Lethal giant larvae homolog 1 (Drosophila) (LLGL1), Bos taurus

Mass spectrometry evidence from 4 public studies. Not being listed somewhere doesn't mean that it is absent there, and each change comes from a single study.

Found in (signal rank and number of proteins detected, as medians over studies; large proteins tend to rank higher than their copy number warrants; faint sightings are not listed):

arcuate nucleus [#1100 of 4300 (1 study)]
blastocyst [#1500 of 2300 (1 study)]
MDBK cells [#2000 of 3100 (1 study)]
MDBK cells (Bos taurus with Caprine alphaherpesvirus 1) [#2000 of 3100 (1 study)]
myoblasts [#2800 of 4800 (1 study)]